## Proteome of ymcA-deleted Bacillus subtilis after 30 minutes at 54 °C compared with before heat shock

Bacillus subtilis lacking ymcA, a subunit of the RNase Y specificity factor known as the Y-complex, was grown in LB at 37 °C and then held at 54 °C for 30 minutes. Its whole-cell proteome was compared with that before the shift. The Y-complex steers RNase Y cleavage of messenger and ribosomal RNAs.

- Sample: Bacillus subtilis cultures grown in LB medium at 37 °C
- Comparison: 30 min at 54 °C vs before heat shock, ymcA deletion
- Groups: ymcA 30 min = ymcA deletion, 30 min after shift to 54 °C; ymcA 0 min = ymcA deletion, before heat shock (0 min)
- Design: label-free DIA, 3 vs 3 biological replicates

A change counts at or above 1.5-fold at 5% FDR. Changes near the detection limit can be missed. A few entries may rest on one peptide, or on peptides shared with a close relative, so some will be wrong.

Of 2180 proteins compared, 156 were higher and 70 lower in “ymcA 30 min” than in “ymcA 0 min”.

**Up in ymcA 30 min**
symbol	protein id	protein	fold change	consistent replicates
yflT	P80241	General stress protein 17M	23×	3/3
yhxD	P40398	Uncharacterized oxidoreductase YhxD	23×	3/3
ybyB	O31441	Uncharacterized protein YbyB	14×	3/3
ydaD	P80873	General stress protein 39	13×	3/3
htpG	P46208	Chaperone protein HtpG	13×	3/3
ctc	P14194	General stress protein Ctc	12×	3/3
ysfB	P94536	Uncharacterized protein YsfB	11×	2/2
groES	P28599	Co-chaperonin GroES	11×	3/3
yfkI	O34418	Uncharacterized protein YfkI	11×	3/3
gsiB	P26907	Glucose starvation-inducible protein B	10×	3/3
yesF	O31512	Uncharacterized oxidoreductase YesF	9.6×	3/3
yfkJ	O35016	Low molecular weight protein-tyrosine-phosphatase YfkJ	9×	3/3
gspA	P25148	General stress protein A	8.9×	3/3
ydaE	P96578	Probable D-lyxose ketol-isomerase	8.9×	3/3
mcsA	P37569	Protein-arginine kinase activator protein	8.6×	3/3
xylA	P0CI80	Xylose isomerase	8.6×	3/3
groEL	P28598	Chaperonin GroEL	8.5×	3/3
ytzB	O32065	Uncharacterized protein YtzB	7.9×	3/3
ydhK	O05503	Uncharacterized protein YdhK	7.8×	3/3
clpC	P37571	Negative regulator of genetic competence ClpC/MecB	7.6×	3/3
clpP	P80244	ATP-dependent Clp protease proteolytic subunit	7.5×	3/3
yyzH	C0H3U2	Uncharacterized membrane protein YyzH	7.4×	3/3
ydaP	P96591	Putative thiamine pyrophosphate-containing protein YdaP	6.9×	3/3
yhdN	P80874	Aldo-keto reductase YhdN	6.8×	3/3
paiA	P21340	Spermidine/spermine N(1)-acetyltransferase	6.6×	3/3
yfkM	P80876	General stress protein 18	6.6×	3/3
yjbC	O31601	Putative acetyltransferase YjbC	6.5×	3/3
ypuD	P17616	Uncharacterized protein YpuD	6.4×	3/3
mccA	O05393	O-acetylserine dependent cystathionine beta-synthase	6.3×	3/3
yjbI	O31607	Group 2 truncated hemoglobin YjbI	6×	3/3
namA	P54550	NADPH dehydrogenase	5.9×	3/3
ytzE	O32067	Uncharacterized HTH-type transcriptional regulator YtzE	5.8×	3/3
mcsB	P37570	Protein-arginine kinase	5.7×	3/3
ypjQ	P54173	Uncharacterized protein YpjQ	5.5×	3/3
ycdF	P80869	Glucose 1-dehydrogenase 2	5.5×	3/3
sigB	P06574	RNA polymerase sigma-B factor	5.3×	3/3
clpE	O31673	ATP-dependent Clp protease ATP-binding subunit ClpE	5.3×	3/3
yraA	O06006	Putative cysteine protease YraA	5.3×	3/3
cypB	O08336	Bifunctional cytochrome P450/NADPH--P450 reductase 2	5.2×	3/3
hmoB	P38049	Heme-degrading monooxygenase HmoB	4.7×	3/3
yvrE	O34940	Putative sugar lactone lactonase YvrE	4.7×	3/3
rsbW	P17904	Serine-protein kinase RsbW	4.7×	3/3
ytxH	P40780	Uncharacterized protein YtxH	4.6×	3/3
ohrB	P80242	Organic hydroperoxide resistance protein OhrB	4.5×	3/3
yqiG	P54524	Probable NADH-dependent flavin oxidoreductase YqiG	4.5×	3/3
trxA	P14949	Thioredoxin	4.3×	3/3
purE	P12044	N5-carboxyaminoimidazole ribonucleotide mutase	4.3×	3/3
yesE	O31511	Uncharacterized protein YesE	4.3×	3/3
yhfK	O07609	Uncharacterized sugar epimerase YhfK	4.2×	3/3
rsbV	P17903	Anti-sigma-B factor antagonist	4.2×	3/3
nin	P12669	DNA-entry nuclease inhibitor	4×	3/3
mhqD	O34842	Putative hydrolase MhqD	4×	3/3
brxA	P54170	Bacilliredoxin BrxA	4×	3/3
gpsB	P0CI74	Cell cycle protein GpsB	3.9×	3/3
cypC	O31440	Fatty-acid peroxygenase	3.9×	3/3
ywcH	P39606	Uncharacterized protein YwcH	3.8×	3/3
yvgN	O32210	Glyoxal reductase	3.8×	3/3
yfiC	P54719	Uncharacterized ABC transporter ATP-binding protein YfiC	3.6×	3/3
iolW	O32223	scyllo-inositol 2-dehydrogenase (NADP(+)) IolW	3.5×	3/3
gamA	O31458	Glucosamine-6-phosphate deaminase 2	3.4×	3/3
yrhP	O05406	Uncharacterized membrane protein YrhP	3.4×	3/3
yjoA	O34334	Uncharacterized protein YjoA	3.4×	3/3
nfrA1	P39605	FMN reductase (NADPH)	3.3×	3/3
tpx	P80864	Thiol peroxidase	3.3×	3/3
yoeB	O34841	Uncharacterized protein YoeB	3.2×	3/3
ydbP	P96611	Thioredoxin-like protein YdbP	3.2×	3/3
nagB	O35000	Glucosamine-6-phosphate deaminase 1	3.2×	3/3
gabD	P94428	Succinate-semialdehyde dehydrogenase [NADP(+)]	3.1×	3/3
yfmJ	O34812	Putative NADP-dependent oxidoreductase YfmJ	3.1×	3/3
kapB	Q08429	Kinase-associated lipoprotein B	3×	3/3
sufA	O32113	Uncharacterized protein SufA	3×	3/3
sat	O34764	Sulfate adenylyltransferase	3×	3/3
brxC	P39914	Monothiol bacilliredoxin BrxC	2.9×	3/3
yjcH	O31630	Uncharacterized protein YjcH	2.9×	3/3
katE	P42234	Catalase-2	2.8×	3/3
yhfI	O07607	Probable metallo-hydrolase YhfI	2.8×	3/3
gntP	P12012	Gluconate permease	2.8×	3/3
mreBH	P39763	Cell shape-determining protein MreBH	2.8×	3/3
galT	P39575	Galactose-1-phosphate uridylyltransferase	2.8×	3/3
pgl	O34499	6-phosphogluconolactonase	2.8×	3/3
ykvS	O31684	Uncharacterized protein YkvS	2.8×	3/3
yhcW	P54607	Putative phosphatase YhcW	2.8×	3/3
ribE	P16440	Riboflavin synthase	2.7×	3/3
hit	O07513	Protein hit	2.7×	3/3
yktB	Q45498	UPF0637 protein YktB	2.7×	3/3
lutB	O07021	Lactate utilization protein B	2.6×	3/3
ysnA	P94558	dITP/XTP pyrophosphatase	2.6×	3/3
htrA	O34358	Serine protease Do-like HtrA	2.6×	3/3
sigM	O07582	ECF RNA polymerase sigma factor SigM	2.6×	3/3
odhB	P16263	Dihydrolipoyllysine-residue succinyltransferase component of 2-oxoglutarate dehydrogenase complex	2.6×	3/3
yonI	O31949	SPbeta prophage-derived uncharacterized protein YonI	2.6×	3/3
cysK	P37887	Cysteine synthase	2.5×	3/3
sdhB	P08066	Succinate dehydrogenase iron-sulfur subunit	2.5×	3/3
hrcA	P25499	Heat-inducible transcription repressor HrcA	2.5×	3/3
yqeY	P54464	Uncharacterized protein YqeY	2.5×	3/3
yugJ	O05239	Probable NADH-dependent butanol dehydrogenase 1	2.5×	3/3
dnaK	P17820	Chaperone protein DnaK	2.5×	3/3
dnaJ	P17631	Chaperone protein DnaJ	2.5×	3/3
rsbT	P42411	Serine/threonine-protein kinase RsbT	2.4×	3/3
pgi	P80860	Glucose-6-phosphate isomerase	2.4×	3/3
iolS	P46336	Aldo-keto reductase IolS	2.4×	3/3
yojK	O31853	Uncharacterized UDP-glucosyltransferase YojK	2.4×	3/3
yvcN	O06977	Uncharacterized acetyltransferase YvcN	2.3×	3/3
yqiK	P54527	Uncharacterized protein YqiK	2.3×	3/3
ahpC	P80239	Alkyl hydroperoxide reductase C	2.3×	3/3
yhdL	O07581	Probable anti-sigma-M factor YhdL	2.3×	3/3
dltE	P39577	Uncharacterized oxidoreductase DltE	2.3×	3/3
salA	P50863	Iron-sulfur cluster carrier protein	2.3×	3/3
drm	P46353	Phosphopentomutase	2.3×	3/3
ribT	P17622	Protein RibT	2.3×	3/3
yhfE	O07603	Putative aminopeptidase YhfE	2.3×	3/3
yybR	P37486	Uncharacterized HTH-type transcriptional regulator YybR	2.2×	3/3
rplI	P37437	Large ribosomal subunit protein bL9	2.2×	3/3
gmuD	O05508	6-phospho-beta-glucosidase GmuD	2.2×	3/3
crh	O06976	HPr-like protein Crh	2.2×	3/3
ytwF	O32072	Putative sulfurtransferase YtwF	2.1×	3/3
rbsK	P36945	Ribokinase	2.1×	3/3
luxS	O34667	S-ribosylhomocysteine lyase	2.1×	3/3
ycsE	P42962	5-amino-6-(5-phospho-D-ribitylamino)uracil phosphatase YcsE	2.1×	3/3
glpX	Q03224	Fructose-1,6-bisphosphatase class 2	2.1×	3/3
ppnKA	O31612	NAD kinase 1	2.1×	3/3
yfkO	O34475	Putative NAD(P)H nitroreductase YfkO	2.1×	3/3
ybeY	P46347	Endoribonuclease YbeY	2.1×	3/3
cwlO	P40767	Peptidoglycan DL-endopeptidase CwlO	2×	3/3
ytpQ	O34496	UPF0354 protein YtpQ	2×	3/3
ypgR	P54169	Uncharacterized protein YpgR	2×	3/3
ypfD	P38494	Small ribosomal subunit protein bS1 homolog	2×	3/3
mhqA	O34689	Putative ring-cleaving dioxygenase MhqA	2×	3/3
rbsB	P36949	Ribose import binding protein RbsB	2×	3/3
punA	P46354	Purine nucleoside phosphorylase 1	1.9×	3/3
pta	P39646	Phosphate acetyltransferase	1.9×	3/3
treP	P39794	PTS system trehalose-specific EIIBC component	1.9×	3/3
odhA	P23129	2-oxoglutarate dehydrogenase E1 component	1.9×	3/3
ispG	P54482	4-hydroxy-3-methylbut-2-en-1-yl diphosphate synthase (flavodoxin)	1.9×	3/3
trxB	P80880	Thioredoxin reductase	1.9×	3/3
etfB	P94550	Electron transfer flavoprotein subunit beta	1.9×	3/3
gntK	P12011	Gluconokinase	1.8×	3/3
yvcJ	O06973	Nucleotide-binding protein YvcJ	1.8×	3/3
pepF	O31605	Oligopeptidase PepF	1.8×	3/3
murAB	P19670	UDP-N-acetylglucosamine 1-carboxyvinyltransferase 2	1.8×	3/3
yqkF	P54569	Uncharacterized oxidoreductase YqkF	1.8×	3/3
minD	Q01464	Septum site-determining protein MinD	1.8×	3/3
pgcA	P18159	Phosphoglucomutase	1.8×	3/3
rsbU	P40399	Phosphoserine phosphatase RsbU	1.8×	3/3
cdaR	O34659	CdaA regulatory protein CdaR	1.7×	3/3
htpX	O31657	Protease HtpX homolog	1.7×	3/3
nadE	P08164	NH(3)-dependent NAD(+) synthetase	1.7×	3/3
yceC	P81100	Stress response protein SCP2	1.7×	3/3
ywhD	P70996	Uncharacterized protein YwhD	1.7×	3/3
yvyD	P28368	Ribosome hibernation promotion factor	1.6×	3/3
tkt	P45694	Transketolase	1.6×	3/3
moeA	O31703	Molybdopterin molybdenumtransferase	1.6×	3/3
rbsA	P36947	Ribose import ATP-binding protein RbsA	1.6×	3/3
azoR1	O35022	FMN-dependent NADH:quinone oxidoreductase 1	1.6×	3/3
chdC	P39645	Coproheme decarboxylase	1.6×	3/3
tcyA	P42199	L-cystine-binding protein TcyA	1.5×	3/3

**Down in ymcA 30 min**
gene	accession	protein	fold change	consistent replicates
menA	P39582	1,4-dihydroxy-2-naphthoate octaprenyltransferase	12×	3/3
ctaB2	P24009	Protoheme IX farnesyltransferase 2	7×	3/3
dhbF	P45745	Dimodular nonribosomal peptide synthase	6.5×	3/3
veg	P37466	Protein Veg	6.2×	3/3
dhbE	P40871	2,3-dihydroxybenzoate-AMP ligase	5.4×	3/3
rnmV	P37547	Ribonuclease M5	5.3×	3/3
speH	O34426	S-adenosylmethionine decarboxylase proenzyme	4.7×	2/2
ywjA	P45861	Uncharacterized ABC transporter ATP-binding protein YwjA	4.3×	3/3
yurQ	O32158	Uncharacterized protein YurQ	4.3×	3/3
mntB	O34338	Manganese transport system ATP-binding protein MntB	4.2×	3/3
yjcD	O31626	Putative ATP-dependent DNA helicase YjcD	4.2×	3/3
wapI	Q07836	Immunity protein WapI	3.9×	3/3
yfmM	O34512	Uncharacterized ABC transporter ATP-binding protein YfmM	3.8×	3/3
rocA	P39634	1-pyrroline-5-carboxylate dehydrogenase	3.6×	3/3
yhcT	P54604	Uncharacterized RNA pseudouridine synthase YhcT	3.6×	3/3
ypcP	P54161	5'-3' exonuclease	3.5×	3/3
frlB	O32157	Fructosamine deglycase FrlB	3.5×	3/3
dnaD	P39787	Replicative helicase loading/DNA remodeling protein DnaD	3.4×	3/3
ybaJ	P70976	Uncharacterized methyltransferase YbaJ	3.4×	3/3
mtnK	O31663	Methylthioribose kinase	3.1×	3/3
yaaT	P37541	Stage 0 sporulation protein YaaT	3.1×	3/3
ilvK	P39576	Branched-chain-amino-acid aminotransferase 2	3×	3/3
yqeG	P54452	Probable phosphatase YqeG	3×	3/3
acoB	O34591	Acetoin:2,6-dichlorophenolindophenol oxidoreductase subunit beta	2.9×	3/3
ydjG	O34434	Uncharacterized protein YdjG	2.9×	3/3
yfmK	O34536	Uncharacterized N-acetyltransferase YfmK	2.8×	3/3
yitV	P70948	Putative esterase YitV	2.8×	3/3
hutU	P25503	Urocanate hydratase	2.7×	3/3
yclJ	P94413	Uncharacterized transcriptional regulatory protein YclJ	2.7×	3/3
rlmN	O34617	Probable dual-specificity RNA methyltransferase RlmN	2.7×	3/3
cspC	P39158	Cold shock protein CspC	2.6×	3/3
trhO	O31457	tRNA uridine(34) hydroxylase	2.6×	3/3
yxiF	P42298	Uncharacterized protein YxiF	2.6×	3/3
rnhB	O31744	Ribonuclease HII	2.6×	3/3
ydiP	O34680	Type II methyltransferase M2.BsuMI	2.5×	3/3
bipA	O07631	Large ribosomal subunit assembly factor BipA	2.5×	3/3
obg	P20964	GTPase Obg	2.5×	3/3
msmX	P94360	Oligosaccharides import ATP-binding protein MsmX	2.4×	3/3
iolH	P42418	Protein IolH	2.4×	3/3
fliF	P23447	Flagellar M-ring protein	2.3×	3/3
glcF	P94534	Probable glycolate oxidase iron-sulfur subunit	2.3×	3/3
dltD	P39578	Protein DltD	2.3×	3/3
dppE	P26906	Dipeptide-binding protein DppE	2.2×	3/3
rsmH	Q07876	Ribosomal RNA small subunit methyltransferase H	2.2×	3/3
yybJ	P37494	Uncharacterized ABC transporter ATP-binding protein YybJ	2.2×	3/3
yabN	P37556	Uncharacterized protein YabN	2.1×	3/3
argH	O34858	Argininosuccinate lyase	2×	3/3
oppA	P24141	Oligopeptide-binding protein OppA	2×	3/3
glpK	P18157	Glycerol kinase	2×	3/3
artP	P54535	Arginine-binding extracellular protein ArtP	2×	3/3
putC	P94391	1-pyrroline-5-carboxylate dehydrogenase 2	1.9×	3/3
pbpD	P40750	Penicillin-binding protein 4	1.9×	3/3
argF	P18186	Ornithine carbamoyltransferase	1.9×	3/3
srfAB	Q04747	Surfactin synthase subunit 2	1.9×	3/3
lipM	P54511	Octanoyltransferase LipM	1.9×	3/3
cheR	P31105	Chemotaxis protein methyltransferase	1.8×	3/3
dus2	O31546	Probable tRNA-dihydrouridine synthase 2	1.8×	3/3
qoxB	P34956	Quinol oxidase subunit 1	1.8×	3/3
dltA	P39581	D-alanine--D-alanyl carrier protein ligase	1.8×	3/3
argD	P36839	Acetylornithine aminotransferase	1.8×	3/3
yfiY	O31567	Probable siderophore-binding lipoprotein YfiY	1.7×	3/3
dck	P37529	Deoxyadenosine/deoxycytidine kinase	1.7×	3/3
yccF	O34478	Uncharacterized protein YccF	1.7×	3/3
rplE	P12877	Large ribosomal subunit protein uL5	1.7×	3/3
rho	Q03222	Transcription termination factor Rho	1.7×	3/3
aspS	O32038	Aspartate--tRNA(Asp/Asn) ligase	1.6×	3/3
nusG	Q06795	Transcription termination/antitermination protein NusG	1.6×	3/3
speE	P70998	Polyamine aminopropyltransferase	1.6×	3/3
rpsE	P21467	Small ribosomal subunit protein uS5	1.5×	3/3
atpG	P37810	ATP synthase gamma chain	1.5×	3/3

Chaperones (GroES, GroEL, HtpG, DnaK), Clp protease components and SigB-dependent general stress proteins dominate the increases. Among the proteins that fall is YaaT, another Y-complex subunit. Ribosomal proteins as a group also shift slightly downward.